# CELE_W08E12.7 (Peptidase M24 domain-containing protein) in Caenorhabditis elegans

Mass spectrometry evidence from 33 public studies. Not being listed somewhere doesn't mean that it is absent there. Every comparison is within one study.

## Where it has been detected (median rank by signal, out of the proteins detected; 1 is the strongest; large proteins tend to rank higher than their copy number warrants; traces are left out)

embryo  no. 53 of 1900 (1 study)
gonad  no. 93 of 2500 (1 study)
whole animal  no. 130 of 4300 (5 studies, 85 to 280)
young adult  no. 130 of 3000 (4 studies, 89 to 150)
larva  no. 140 of 3300 (1 study)
whole organism  no. 160 of 4100 (6 studies, 110 to 510)
dauer larva  no. 150 of 3100 (1 study)
L4 larva  no. 140 of 1700 (1 study)
adult worm  no. 170 of 2100 (1 study)
intestine  no. 200 of 2100 (1 study)
whole worm  no. 170 of 1400 (1 study)
germline  no. 120 of 720 (1 study)
whole body  no. 200 of 1800 (9 studies, middle half 180 to 300)
whole body (Caenorhabditis elegans with Salmonella enterica)  no. 200 of 320 (1 study)

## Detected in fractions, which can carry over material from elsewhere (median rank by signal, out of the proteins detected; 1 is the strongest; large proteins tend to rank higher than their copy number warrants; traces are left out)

whole animal, polysomes  no. 74 of 2900 (1 study)
whole animal, insoluble fraction  no. 130 of 3900 (1 study)
whole-animal lysate, soluble fraction  no. 160 of 4000 (1 study)
whole-animal lysate, insoluble fraction  no. 160 of 2700 (1 study)

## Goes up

single whole adult Caenorhabditis elegans worms | adult day 10 vs adult day 5 | 1.5-fold (n=10)

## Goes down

single whole adult Caenorhabditis elegans worms | adult day 5 vs adult day 1 | 2-fold (n=11)
whole adult C. elegans worms | day 5 vs day 1 of adulthood, wild type | 2.1-fold (n=4)
whole adult C. elegans worms | daf-2(e1370) vs wild type, both at day 15 of adulthood | 1.9-fold (n=4)

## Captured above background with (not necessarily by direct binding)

oligo(dT) pull-downs from young adult wild-type Caenorhabditis elegans worms | UV-crosslinked vs non-crosslinked oligo(dT) capture, wild type | 15-fold (n=2)
oligo(dT) pull-downs from young adult vhl-1(ok161) mutant Caenorhabditis elegans worms | UV-crosslinked vs non-crosslinked oligo(dT) capture, vhl-1(ok161) mutant | 7.1-fold (n=2)

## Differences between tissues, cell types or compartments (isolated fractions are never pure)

Caenorhabditis elegans | gonad vs intestine, single-worm tissue | 2.2-fold higher (n=6)
Caenorhabditis elegans | gonad vs intestine, tissue pooled from five worms | 1.7-fold higher (n=4)
Caenorhabditis elegans | gonad vs intestine | 2.5-fold higher (n=3)